Title: Proteome of human HG-3 CLL cells under DMSO vehicle (resistance model 3 parental culture) (1 to 410 of 3694)

HG-3 cells, an Epstein–Barr virus-immortalised chronic lymphocytic leukaemia line, were kept as the fludarabine-sensitive counterpart of a line selected by stepwise doubling of fludarabine dose. They received 0.1% DMSO vehicle for 24 hours before whole-cell proteomic analysis by SWATH mass spectrometry.

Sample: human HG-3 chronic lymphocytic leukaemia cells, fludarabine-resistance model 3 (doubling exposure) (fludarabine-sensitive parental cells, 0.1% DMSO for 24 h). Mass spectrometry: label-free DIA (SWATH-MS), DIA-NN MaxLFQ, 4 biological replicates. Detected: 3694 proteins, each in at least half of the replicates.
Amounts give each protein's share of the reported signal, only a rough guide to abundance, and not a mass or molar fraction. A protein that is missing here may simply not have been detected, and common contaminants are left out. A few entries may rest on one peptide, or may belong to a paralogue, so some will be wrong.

* NPM1 (Nucleophosmin) | 8900 ppm
* LDHA (L-lactate dehydrogenase A chain) | 8800 ppm
* ENO1 (Alpha-enolase) | 8100 ppm
* PFN1 (Profilin-1) | 7900 ppm
* PKM (Pyruvate kinase PKM) | 5300 ppm
* HNRNPK (Heterogeneous nuclear ribonucleoprotein K) | 5200 ppm
* EEF2 (Elongation factor 2) | 5200 ppm
* PPIA (Peptidyl-prolyl cis-trans isomerase A) | 5100 ppm
* HSPD1 (60 kDa heat shock protein, mitochondrial) | 4600 ppm
* HSP90AA1 (Heat shock protein HSP 90-alpha) | 4400 ppm
* ARHGDIB (Rho GDP-dissociation inhibitor 2) | 4100 ppm
* HSPE1 (10 kDa heat shock protein, mitochondrial) | 3900 ppm
* NCL (Nucleolin) | 3900 ppm
* CORO1A (Coronin-1A) | 3800 ppm
* PGK1 (Phosphoglycerate kinase 1) | 3600 ppm
* ATP5F1B (ATP synthase F(1) complex subunit beta, mitochondrial) | 3600 ppm
* HSPA8 (Heat shock cognate 71 kDa protein) | 3400 ppm
* ALDOA (Fructose-bisphosphate aldolase A) | 3300 ppm
* RPS3 (Small ribosomal subunit protein uS3) | 3300 ppm
* SUB1 (Activated RNA polymerase II transcriptional coactivator p15) | 3100 ppm
* RPL22 (Large ribosomal subunit protein eL22) | 3100 ppm
* EIF4A1 (Eukaryotic initiation factor 4A-I) | 3000 ppm
* YWHAE (14-3-3 protein epsilon) | 3000 ppm
* PTMA (Prothymosin alpha) | 3000 ppm
* ATP5F1A (ATP synthase F(1) complex subunit alpha, mitochondrial) | 2900 ppm
* HSPA5 (Endoplasmic reticulum chaperone BiP) | 2900 ppm
* B2M (Beta-2-microglobulin) | 2900 ppm
* LGALS1 (Galectin-1) | 2900 ppm
* ANXA6 (Annexin A6) | 2800 ppm
* RPLP2 (Large ribosomal subunit protein P2) | 2700 ppm
* HNRNPM (Heterogeneous nuclear ribonucleoprotein M) | 2700 ppm
* HSP90AB1 (Heat shock protein HSP 90-beta) | 2700 ppm
* RPS25 (Small ribosomal subunit protein eS25) | 2600 ppm
* CFL1 (Cofilin-1) | 2600 ppm
* HSP90B1 (Endoplasmin) | 2600 ppm
* RPSA (Small ribosomal subunit protein uS2) | 2600 ppm
* HSPA9 (Stress-70 protein, mitochondrial) | 2500 ppm
* FLNA (Filamin-A) | 2500 ppm
* RPS28 (Small ribosomal subunit protein eS28) | 2400 ppm
* GAPDH (Glyceraldehyde-3-phosphate dehydrogenase) | 2400 ppm
* VIM (Vimentin) | 2300 ppm
* HNRNPA2B1 (Heterogeneous nuclear ribonucleoproteins A2/B1) | 2300 ppm
* MDH2 (Malate dehydrogenase, mitochondrial) | 2200 ppm
* SLC25A5 (ADP/ATP translocase 2) | 2200 ppm
* RPS4X (Small ribosomal subunit protein eS4, X isoform) | 2200 ppm
* ATP5MG (ATP synthase F(0) complex subunit g, mitochondrial) | 2200 ppm
* LYST (Lysosomal-trafficking regulator) | 2200 ppm
* TXN (Thioredoxin) | 2100 ppm
* ARPC5 (Actin-related protein 2/3 complex subunit 5) | 2100 ppm
* CCT4 (T-complex protein 1 subunit delta) | 2100 ppm
* PCBP2 (Poly(rC)-binding protein 2) | 2100 ppm
* TUBB4B (Tubulin beta-4B chain) | 2100 ppm
* PSME1 (Proteasome activator complex subunit 1) | 2100 ppm
* RPL8 (Large ribosomal subunit protein uL2) | 2100 ppm
* LCP1 (Plastin-2) | 2000 ppm
* RPS16 (Small ribosomal subunit protein uS9) | 2000 ppm
* PARK7 (Parkinson disease protein 7) | 2000 ppm
* RPL7 (Large ribosomal subunit protein uL30) | 2000 ppm
* HLA-DRA (HLA class II histocompatibility antigen, DR alpha chain) | 2000 ppm
* RPL30 (Large ribosomal subunit protein eL30) | 1900 ppm
* RPS2 (Small ribosomal subunit protein uS5) | 1900 ppm
* PACS1 (Phosphofurin acidic cluster sorting protein 1) | 1900 ppm
* TMSB4X (Thymosin beta-4) | 1900 ppm
* HNRNPU (Heterogeneous nuclear ribonucleoprotein U) | 1900 ppm
* NAP1L1 (Nucleosome assembly protein 1-like 1) | 1900 ppm
* ATIC (Bifunctional purine biosynthesis protein ATIC) | 1900 ppm
* PRDX1 (Peroxiredoxin-1) | 1900 ppm
* LDHB (L-lactate dehydrogenase B chain) | 1900 ppm
* RANBP2 (E3 SUMO-protein ligase RanBP2) | 1900 ppm
* STMN1 (Stathmin) | 1900 ppm
* AHCY (Adenosylhomocysteinase) | 1800 ppm
* PHB2 (Prohibitin-2) | 1800 ppm
* ILF2 (Interleukin enhancer-binding factor 2) | 1800 ppm
* PHB1 (Prohibitin 1) | 1800 ppm
* SHMT2 (Serine hydroxymethyltransferase, mitochondrial) | 1800 ppm
* AK2 (Adenylate kinase 2, mitochondrial) | 1800 ppm
* SFPQ (Splicing factor, proline- and glutamine-rich) | 1800 ppm
* RPL10A (Large ribosomal subunit protein uL1) | 1800 ppm
* RPL6 (Large ribosomal subunit protein eL6) | 1800 ppm
* MDH1 (Malate dehydrogenase, cytoplasmic) | 1800 ppm
* RPL3 (Large ribosomal subunit protein uL3) | 1700 ppm
* RAN (GTP-binding nuclear protein Ran) | 1700 ppm
* RPS11 (Small ribosomal subunit protein uS17) | 1700 ppm
* ARPC4 (Actin-related protein 2/3 complex subunit 4) | 1700 ppm
* RPL4 (Large ribosomal subunit protein uL4) | 1700 ppm
* VCP (Transitional endoplasmic reticulum ATPase) | 1700 ppm
* FXN (Frataxin, mitochondrial) | 1700 ppm
* PGD (6-phosphogluconate dehydrogenase, decarboxylating) | 1700 ppm
* PPA1 (Inorganic pyrophosphatase) | 1700 ppm
* PDIA3 (Protein disulfide-isomerase A3) | 1600 ppm
* RPS8 (Small ribosomal subunit protein eS8) | 1600 ppm
* RPS19 (Small ribosomal subunit protein eS19) | 1600 ppm
* WDR1 (WD repeat-containing protein 1) | 1600 ppm
* RPL12 (Large ribosomal subunit protein uL11) | 1600 ppm
* FBL (rRNA 2'-O-methyltransferase fibrillarin) | 1500 ppm
* RPS21 (Small ribosomal subunit protein eS21) | 1500 ppm
* MYH9 (Myosin-9) | 1500 ppm
* RPL15 (Large ribosomal subunit protein eL15) | 1500 ppm
* PAICS (Bifunctional phosphoribosylaminoimidazole carboxylase/phosphoribosylaminoimidazole succinocarboxamide synthetase) | 1500 ppm
* RPS15A (Small ribosomal subunit protein uS8) | 1500 ppm
* RPS14 (Small ribosomal subunit protein uS11) | 1500 ppm
* LMNB1 (Lamin-B1) | 1500 ppm
* SNRPD3 (Small nuclear ribonucleoprotein Sm D3) | 1500 ppm
* CCT3 (T-complex protein 1 subunit gamma) | 1500 ppm
* RPS3A (Small ribosomal subunit protein eS1) | 1500 ppm
* RRBP1 (Ribosome-binding protein 1) | 1500 ppm
* TCP1 (T-complex protein 1 subunit alpha) | 1500 ppm
* TPI1 (Triosephosphate isomerase) | 1500 ppm
* ARHGDIA (Rho GDP-dissociation inhibitor 1) | 1500 ppm
* PEBP1 (Phosphatidylethanolamine-binding protein 1) | 1500 ppm
* SKP1 (S-phase kinase-associated protein 1) | 1500 ppm
* SYNCRIP (Heterogeneous nuclear ribonucleoprotein Q) | 1400 ppm
* NCOA3 (Nuclear receptor coactivator 3) | 1400 ppm
* PRDX6 (Peroxiredoxin-6) | 1400 ppm
* CLTC (Clathrin heavy chain 1) | 1400 ppm
* PGAM1 (Phosphoglycerate mutase 1) | 1400 ppm
* LMNA (Prelamin-A/C) | 1400 ppm
* RPS6 (Small ribosomal subunit protein eS6) | 1400 ppm
* HNRNPF (Heterogeneous nuclear ribonucleoprotein F) | 1400 ppm
* EIF4H (Eukaryotic translation initiation factor 4H) | 1300 ppm
* LSM8 (U6 snRNA-associated Sm-like protein LSm8) | 1300 ppm
* CCT8 (T-complex protein 1 subunit theta) | 1300 ppm
* TALDO1 (Transaldolase) | 1300 ppm
* KHSRP (Far upstream element-binding protein 2) | 1300 ppm
* PDIA6 (Protein disulfide-isomerase A6) | 1300 ppm
* RPL18 (Large ribosomal subunit protein eL18) | 1300 ppm
* CCT2 (T-complex protein 1 subunit beta) | 1300 ppm
* CCT6A (T-complex protein 1 subunit zeta) | 1300 ppm
* TUFM (Elongation factor Tu, mitochondrial) | 1300 ppm
* ELAVL1 (ELAV-like protein 1) | 1300 ppm
* XRCC5 (X-ray repair cross-complementing protein 5) | 1300 ppm
* EEF1D (Elongation factor 1-delta) | 1300 ppm
* RPS5 (Small ribosomal subunit protein uS7) | 1300 ppm
* SNRNP70 (U1 small nuclear ribonucleoprotein 70 kDa) | 1300 ppm
* ACTR3 (Actin-related protein 3) | 1300 ppm
* RAB7A (Ras-related protein Rab-7a) | 1300 ppm
* VDAC1 (Non-selective voltage-gated ion channel VDAC1) | 1300 ppm
* VDAC2 (Non-selective voltage-gated ion channel VDAC2) | 1300 ppm
* P4HB (Protein disulfide-isomerase) | 1200 ppm
* NCF2 (Neutrophil cytosol factor 2) | 1200 ppm
* CALR (Calreticulin) | 1200 ppm
* TAGLN2 (Transgelin-2) | 1200 ppm
* GOT2 (Aspartate aminotransferase, mitochondrial) | 1200 ppm
* CLIC1 (Chloride intracellular channel protein 1) | 1200 ppm
* RANBP1 (Ran-specific GTPase-activating protein) | 1200 ppm
* MTHFD1 (C-1-tetrahydrofolate synthase, cytoplasmic) | 1200 ppm
* PARP1 (Poly [ADP-ribose] polymerase 1) | 1200 ppm
* RPS23 (Small ribosomal subunit protein uS12) | 1200 ppm
* RPL31 (Large ribosomal subunit protein eL31) | 1200 ppm
* LAP3 (Cytosol aminopeptidase) | 1200 ppm
* TBC1D23 (TBC1 domain family member 23) | 1200 ppm
* RPL29 (Large ribosomal subunit protein eL29) | 1200 ppm
* FEN1 (Flap endonuclease 1) | 1200 ppm
* TKT (Transketolase) | 1200 ppm
* CDC42 (Cell division control protein 42 homolog) | 1200 ppm
* CANX (Calnexin) | 1200 ppm
* RACK1 (Small ribosomal subunit protein RACK1) | 1100 ppm
* YWHAB (14-3-3 protein beta/alpha) | 1100 ppm
* PTBP1 (Polypyrimidine tract-binding protein 1) | 1100 ppm
* SEPTIN9 (Septin-9) | 1100 ppm
* PSMB6 (Proteasome subunit beta type-6) | 1100 ppm
* SSBP1 (Single-stranded DNA-binding protein, mitochondrial) | 1100 ppm
* CS (Citrate synthase, mitochondrial) | 1100 ppm
* HNRNPR (Heterogeneous nuclear ribonucleoprotein R) | 1100 ppm
* IMPDH2 (Inosine-5'-monophosphate dehydrogenase 2) | 1100 ppm
* AHSA1 (Activator of 90 kDa heat shock protein ATPase homolog 1) | 1100 ppm
* CHMP4A (Charged multivesicular body protein 4a) | 1100 ppm
* ILF3 (Interleukin enhancer-binding factor 3) | 1100 ppm
* PRDX5 (Peroxiredoxin-5, mitochondrial) | 1100 ppm
* NONO (Non-POU domain-containing octamer-binding protein) | 1100 ppm
* RPLP1 (Large ribosomal subunit protein P1) | 1100 ppm
* RPRD2 (Regulation of nuclear pre-mRNA domain-containing protein 2) | 1100 ppm
* TFRC (Transferrin receptor protein 1) | 1100 ppm
* ATP1A1 (Sodium/potassium-transporting ATPase subunit alpha-1) | 1100 ppm
* RPL27 (Large ribosomal subunit protein eL27) | 1100 ppm
* FASN (Fatty acid synthase) | 1100 ppm
* LSM3 (U6 snRNA-associated Sm-like protein LSm3) | 1000 ppm
* YWHAG (14-3-3 protein gamma) | 1000 ppm
* ACOT7 (Cytosolic acyl coenzyme A thioester hydrolase) | 1000 ppm
* CAPZB (F-actin-capping protein subunit beta) | 1000 ppm
* XRCC6 (X-ray repair cross-complementing protein 6) | 1000 ppm
* FUBP1 (Far upstream element-binding protein 1) | 1000 ppm
* GART (Trifunctional purine biosynthetic protein adenosine-3) | 1000 ppm
* ANP32B (Acidic leucine-rich nuclear phosphoprotein 32 family member B) | 1000 ppm
* MYO1G (Unconventional myosin-Ig) | 1000 ppm
* RPS10 (Small ribosomal subunit protein eS10) | 1000 ppm
* SON (Protein SON) | 1000 ppm
* MSN (Moesin) | 1000 ppm
* UBA1 (Ubiquitin-like modifier-activating enzyme 1) | 1000 ppm
* FABP5 (Fatty acid-binding protein 5) | 1000 ppm
* CCT5 (T-complex protein 1 subunit epsilon) | 990 ppm
* RAB11FIP1 (Rab11 family-interacting protein 1) | 990 ppm
* KPNB1 (Importin subunit beta-1) | 990 ppm
* MT-CO2 (Cytochrome c oxidase subunit 2) | 990 ppm
* HNRNPH1 (Heterogeneous nuclear ribonucleoprotein H) | 970 ppm
* MCM2 (DNA replication licensing factor MCM2) | 970 ppm
* SRSF3 (Serine/arginine-rich splicing factor 3) | 970 ppm
* DARS1 (Aspartate--tRNA ligase, cytoplasmic) | 970 ppm
* GSTO1 (Glutathione S-transferase omega-1) | 960 ppm
* HSD17B10 (3-hydroxyacyl-CoA dehydrogenase type-2) | 960 ppm
* NUTF2 (Nuclear transport factor 2) | 950 ppm
* TMEM109 (Voltage-gated monoatomic cation channel TMEM109) | 950 ppm
* RPL34 (Large ribosomal subunit protein eL34) | 950 ppm
* FKBP1A (Peptidyl-prolyl cis-trans isomerase FKBP1A) | 950 ppm
* EEF1B2 (Elongation factor 1-beta) | 940 ppm
* MCM5 (DNA replication licensing factor MCM5) | 940 ppm
* DHX9 (ATP-dependent RNA helicase A) | 940 ppm
* RPL14 (Large ribosomal subunit protein eL14) | 940 ppm
* WARS1 (Tryptophan--tRNA ligase, cytoplasmic) | 940 ppm
* HNRNPL (Heterogeneous nuclear ribonucleoprotein L) | 940 ppm
* CCT7 (T-complex protein 1 subunit eta) | 940 ppm
* HLA-DRB1 (HLA class II histocompatibility antigen, DRB1 beta chain) | 930 ppm
* RPL13 (Large ribosomal subunit protein eL13) | 930 ppm
* HMGB3 (High mobility group protein B3) | 930 ppm
* RPL11 (Large ribosomal subunit protein uL5) | 920 ppm
* EIF6 (Eukaryotic translation initiation factor 6) | 920 ppm
* ACTR3B (Actin-related protein 3B) | 920 ppm
* RPL28 (Large ribosomal subunit protein eL28) | 920 ppm
* PSMA1 (Proteasome subunit alpha type-1) | 920 ppm
* TPM4 (Tropomyosin alpha-4 chain) | 920 ppm
* TLN1 (Talin-1) | 910 ppm
* GDI2 (Rab GDP dissociation inhibitor beta) | 910 ppm
* RPL7A (Large ribosomal subunit protein eL8) | 910 ppm
* PPP2R1A (Serine/threonine-protein phosphatase 2A 65 kDa regulatory subunit A alpha isoform) | 910 ppm
* GPI (Glucose-6-phosphate isomerase) | 900 ppm
* PSMA5 (Proteasome subunit alpha type-5) | 900 ppm
* PA2G4 (Proliferation-associated protein 2G4) | 900 ppm
* RNH1 (Ribonuclease inhibitor) | 900 ppm
* PCNA (Proliferating cell nuclear antigen) | 890 ppm
* RPS9 (Small ribosomal subunit protein uS4) | 890 ppm
* TUBB (Tubulin beta chain) | 890 ppm
* SLC25A6 (ADP/ATP translocase 3) | 880 ppm
* MCM7 (DNA replication licensing factor MCM7) | 880 ppm
* CRYZ (Quinone oxidoreductase) | 880 ppm
* DUT (Deoxyuridine 5'-triphosphate nucleotidohydrolase, mitochondrial) | 870 ppm
* TRIM28 (Transcription intermediary factor 1-beta) | 870 ppm
* RPS18 (Small ribosomal subunit protein uS13) | 870 ppm
* ERP29 (Endoplasmic reticulum resident protein 29) | 860 ppm
* HADHB (Trifunctional enzyme subunit beta, mitochondrial) | 850 ppm
* RAB14 (Ras-related protein Rab-14) | 850 ppm
* COX4I1 (Cytochrome c oxidase subunit 4 isoform 1, mitochondrial) | 850 ppm
* CSE1L (Exportin-2) | 840 ppm
* HYOU1 (Hypoxia up-regulated protein 1) | 840 ppm
* MAT2A (S-adenosylmethionine synthase isoform type-2) | 830 ppm
* DDX3X (ATP-dependent RNA helicase DDX3X) | 830 ppm
* RBM14 (RNA-binding protein 14) | 830 ppm
* SND1 (Staphylococcal nuclease domain-containing protein 1) | 830 ppm
* DDX5 (Probable ATP-dependent RNA helicase DDX5) | 830 ppm
* YBX1 (Y-box-binding protein 1) | 820 ppm
* PRPF19 (Pre-mRNA-processing factor 19) | 820 ppm
* CNDP2 (Cytosolic non-specific dipeptidase) | 820 ppm
* MCM6 (DNA replication licensing factor MCM6) | 810 ppm
* OLA1 (Obg-like ATPase 1) | 810 ppm
* GNAI2 (Guanine nucleotide-binding protein G(i) subunit alpha-2) | 810 ppm
* PTGES3 (Prostaglandin E synthase 3) | 810 ppm
* POLR2B (DNA-directed RNA polymerase II subunit RPB2) | 810 ppm
* RPL35A (Large ribosomal subunit protein eL33) | 810 ppm
* ATP5PO (ATP synthase peripheral stalk subunit OSCP, mitochondrial) | 800 ppm
* CACYBP (Calcyclin-binding protein) | 800 ppm
* RPS24 (Small ribosomal subunit protein eS24) | 800 ppm
* EPRS1 (Bifunctional glutamate/proline--tRNA ligase) | 800 ppm
* RPL35 (Large ribosomal subunit protein uL29) | 800 ppm
* PNP (Purine nucleoside phosphorylase) | 800 ppm
* CAP1 (Adenylyl cyclase-associated protein 1) | 790 ppm
* SF3B2 (Splicing factor 3B subunit 2) | 790 ppm
* ARPC1B (Actin-related protein 2/3 complex subunit 1B) | 790 ppm
* VPS18 (Vacuolar protein sorting-associated protein 18 homolog) | 790 ppm
* RPL17 (Large ribosomal subunit protein uL22) | 780 ppm
* RBM10 (RNA-binding protein 10) | 780 ppm
* ALDOC (Fructose-bisphosphate aldolase C) | 780 ppm
* MCM4 (DNA replication licensing factor MCM4) | 780 ppm
* PSMA2 (Proteasome subunit alpha type-2) | 780 ppm
* DPYSL2 (Dihydropyrimidinase-related protein 2) | 770 ppm
* EIF4G1 (Eukaryotic translation initiation factor 4 gamma 1) | 770 ppm
* MCM3 (DNA replication licensing factor MCM3) | 770 ppm
* YWHAZ (14-3-3 protein zeta/delta) | 770 ppm
* ACP1 (Low molecular weight phosphotyrosine protein phosphatase) | 760 ppm
* SRSF9 (Serine/arginine-rich splicing factor 9) | 760 ppm
* MATR3 (Matrin-3) | 760 ppm
* GMPS (GMP synthase [glutamine-hydrolyzing]) | 760 ppm
* SRSF6 (Serine/arginine-rich splicing factor 6) | 760 ppm
* FKBP4 (Peptidyl-prolyl cis-trans isomerase FKBP4) | 750 ppm
* TSFM (Elongation factor Ts, mitochondrial) | 750 ppm
* NAP1L4 (Nucleosome assembly protein 1-like 4) | 750 ppm
* PABPC4 (Polyadenylate-binding protein 4) | 750 ppm
* ICAM3 (Intercellular adhesion molecule 3) | 750 ppm
* NACA (Nascent polypeptide-associated complex subunit alpha, muscle-specific form) | 750 ppm
* FCER2 (Low affinity immunoglobulin epsilon Fc receptor) | 750 ppm
* ATXN2L (Ataxin-2-like protein) | 740 ppm
* NASP (Nuclear autoantigenic sperm protein) | 740 ppm
* COX7A2 (Cytochrome c oxidase subunit 7A2, mitochondrial) | 740 ppm
* RPL27A (Large ribosomal subunit protein uL15) | 730 ppm
* RALY (RNA-binding protein Raly) | 730 ppm
* HSPH1 (Heat shock protein 105 kDa) | 730 ppm
* CUTA (Protein CutA) | 730 ppm
* HSPB1 (Heat shock protein beta-1) | 730 ppm
* TRAP1 (Heat shock protein 75 kDa, mitochondrial) | 730 ppm
* VPS33A (Vacuolar protein sorting-associated protein 33A) | 730 ppm
* EIF2S1 (Eukaryotic translation initiation factor 2 subunit 1) | 730 ppm
* RHOA (Transforming protein RhoA) | 720 ppm
* FUS (RNA-binding protein FUS) | 720 ppm
* SOD1 (Superoxide dismutase [Cu-Zn]) | 720 ppm
* PRKDC (DNA-dependent protein kinase catalytic subunit) | 710 ppm
* HCLS1 (Hematopoietic lineage cell-specific protein) | 710 ppm
* PSMB2 (Proteasome subunit beta type-2) | 710 ppm
* BSG (Basigin) | 710 ppm
* RPN1 (Dolichyl-diphosphooligosaccharide--protein glycosyltransferase subunit 1) | 710 ppm
* IDH3A (Isocitrate dehydrogenase [NAD] subunit alpha, mitochondrial) | 710 ppm
* PSMB1 (Proteasome subunit beta type-1) | 700 ppm
* COX5A (Cytochrome c oxidase subunit 5A, mitochondrial) | 700 ppm
* COPA (Coatomer subunit alpha) | 700 ppm
* RPL36 (Large ribosomal subunit protein eL36) | 700 ppm
* CDC37 (Hsp90 co-chaperone Cdc37) | 690 ppm
* PFN2 (Profilin-2) | 690 ppm
* MACROH2A1 (Core histone macro-H2A.1) | 690 ppm
* DDOST (Dolichyl-diphosphooligosaccharide--protein glycosyltransferase 48 kDa subunit) | 690 ppm
* UBE2V1 (Ubiquitin-conjugating enzyme E2 variant 1) | 690 ppm
* ARPC2 (Actin-related protein 2/3 complex subunit 2) | 680 ppm
* LRRC59 (Leucine-rich repeat-containing protein 59) | 680 ppm
* TARS1 (Threonine--tRNA ligase 1, cytoplasmic) | 680 ppm
* PDIA4 (Protein disulfide-isomerase A4) | 680 ppm
* RPL5 (Large ribosomal subunit protein uL18) | 680 ppm
* RPS13 (Small ribosomal subunit protein uS15) | 680 ppm
* SNRPD2 (Small nuclear ribonucleoprotein Sm D2) | 670 ppm
* VDAC3 (Non-selective voltage-gated ion channel VDAC3) | 670 ppm
* ATP5MF (ATP synthase F(0) complex subunit f, mitochondrial) | 670 ppm
* HSPA4 (Heat shock 70 kDa protein 4) | 670 ppm
* EIF3A (Eukaryotic translation initiation factor 3 subunit A) | 670 ppm
* GARS1 (Glycine--tRNA ligase) | 670 ppm
* RPS26 (Small ribosomal subunit protein eS26) | 670 ppm
* SUPT16H (FACT complex subunit SPT16) | 660 ppm
* SRI (Sorcin) | 660 ppm
* PSMA4 (Proteasome subunit alpha type-4) | 660 ppm
* COPB2 (Coatomer subunit beta') | 660 ppm
* KHDRBS1 (KH domain-containing, RNA-binding, signal transduction-associated protein 1) | 660 ppm
* RPL23 (Large ribosomal subunit protein uL14) | 660 ppm
* ARCN1 (Coatomer subunit delta) | 650 ppm
* RPS7 (Small ribosomal subunit protein eS7) | 650 ppm
* RPL23A (Large ribosomal subunit protein uL23) | 650 ppm
* PDLIM1 (PDZ and LIM domain protein 1) | 650 ppm
* HNRNPA0 (Heterogeneous nuclear ribonucleoprotein A0) | 650 ppm
* APRT (Adenine phosphoribosyltransferase) | 650 ppm
* SFXN1 (Sideroflexin-1) | 650 ppm
* SEPTIN7 (Septin-7) | 650 ppm
* PFDN2 (Prefoldin subunit 2) | 650 ppm
* LRPPRC (Leucine-rich PPR motif-containing protein, mitochondrial) | 640 ppm
* HNRNPA1 (Heterogeneous nuclear ribonucleoprotein A1) | 640 ppm
* DLST (Dihydrolipoyllysine-residue succinyltransferase component of 2-oxoglutarate dehydrogenase complex, mitochondrial) | 640 ppm
* PSMA3 (Proteasome subunit alpha type-3) | 640 ppm
* TTC4 (Tetratricopeptide repeat protein 4) | 640 ppm
* ARPC5L (Actin-related protein 2/3 complex subunit 5-like protein) | 640 ppm
* ACO2 (Aconitate hydratase, mitochondrial) | 630 ppm
* EEF1G (Elongation factor 1-gamma) | 630 ppm
* RPL18A (Large ribosomal subunit protein eL20) | 630 ppm
* PSAT1 (Phosphoserine aminotransferase) | 620 ppm
* RUVBL2 (RuvB-like 2) | 620 ppm
* HPRT1 (Hypoxanthine-guanine phosphoribosyltransferase) | 620 ppm
* RPL19 (Large ribosomal subunit protein eL19) | 620 ppm
* PDCD5 (Programmed cell death protein 5) | 620 ppm
* DDX1 (ATP-dependent RNA helicase DDX1) | 610 ppm
* NAMPT (Nicotinamide phosphoribosyltransferase) | 610 ppm
* DDX21 (Nucleolar RNA helicase 2) | 610 ppm
* UQCRC2 (Cytochrome b-c1 complex subunit 2, mitochondrial) | 610 ppm
* PSME2 (Proteasome activator complex subunit 2) | 610 ppm
* RARS1 (Arginine--tRNA ligase, cytoplasmic) | 610 ppm
* PSMA6 (Proteasome subunit alpha type-6) | 610 ppm
* ATP5ME (ATP synthase F(0) complex subunit e, mitochondrial) | 610 ppm
* PUF60 (Poly(U)-binding-splicing factor PUF60) | 610 ppm
* MARS1 (Methionine--tRNA ligase, cytoplasmic) | 610 ppm
* YARS1 (Tyrosine--tRNA ligase, cytoplasmic) | 600 ppm
* SPTAN1 (Spectrin alpha chain, non-erythrocytic 1) | 600 ppm
* ACAT1 (Acetyl-CoA acetyltransferase, mitochondrial) | 600 ppm
* BZW1 (eIF5-mimic protein 2) | 600 ppm
* SRSF1 (Serine/arginine-rich splicing factor 1) | 600 ppm
* DDX6 (Probable ATP-dependent RNA helicase DDX6) | 600 ppm
* NBEA (Neurobeachin) | 600 ppm
* FH (Fumarate hydratase, mitochondrial) | 600 ppm
* PSMB7 (Proteasome subunit beta type-7) | 600 ppm
* PRKCSH (Glucosidase 2 subunit beta) | 600 ppm
* PPIB (Peptidyl-prolyl cis-trans isomerase B) | 600 ppm
* LYPLA1 (Acyl-protein thioesterase 1) | 590 ppm
* VARS1 (Valine--tRNA ligase) | 590 ppm
* IARS1 (Isoleucine--tRNA ligase, cytoplasmic) | 590 ppm
* GRHPR (Glyoxylate reductase/hydroxypyruvate reductase) | 590 ppm
* DDB1 (DNA damage-binding protein 1) | 590 ppm
* BLMH (Bleomycin hydrolase) | 590 ppm
* SNRPA1 (U2 small nuclear ribonucleoprotein A') | 580 ppm
* ACTN4 (Alpha-actinin-4) | 580 ppm
* CAD (Multifunctional protein CAD) | 580 ppm
* GANAB (Neutral alpha-glucosidase AB) | 580 ppm
* NDUFV2 (NADH dehydrogenase [ubiquinone] flavoprotein 2, mitochondrial) | 580 ppm
* SF1 (Splicing factor 1) | 580 ppm
* HLA-DQB1 (HLA class II histocompatibility antigen, DQ beta 1 chain) | 580 ppm
* EIF3F (Eukaryotic translation initiation factor 3 subunit F) | 580 ppm
* COPZ1 (Coatomer subunit zeta-1) | 570 ppm
* TXNL1 (Thioredoxin-like protein 1) | 570 ppm
* TXNDC17 (Thioredoxin domain-containing protein 17) | 570 ppm
* BTF3 (Transcription factor BTF3) | 570 ppm
* SRM (Spermidine synthase) | 570 ppm
* BIRC6 (Dual E2 ubiquitin-conjugating enzyme/E3 ubiquitin-protein ligase BIRC6) | 570 ppm
* HNRNPUL1 (Heterogeneous nuclear ribonucleoprotein U-like protein 1) | 570 ppm
* ETFB (Electron transfer flavoprotein subunit beta) | 570 ppm
* CAPRIN1 (Caprin-1) | 570 ppm
* ATP5F1C (ATP synthase F(1) complex subunit gamma, mitochondrial) | 570 ppm
* BANF1 (Barrier-to-autointegration factor) | 570 ppm
* IPO5 (Importin-5) | 570 ppm
* EFHD2 (EF-hand domain-containing protein D2) | 570 ppm
* BASP1 (Brain acid soluble protein 1) | 570 ppm
* PSMD14 (26S proteasome non-ATPase regulatory subunit 14) | 570 ppm
* IMMT (MICOS complex subunit MIC60) | 560 ppm

Highly ranked proteins include energy-metabolism enzymes (LDHA, enolase, GAPDH, aldolase), cytosolic and ER chaperones including BiP, and ribosomal proteins. Galectin-1 and beta-2-microglobulin are also prominent.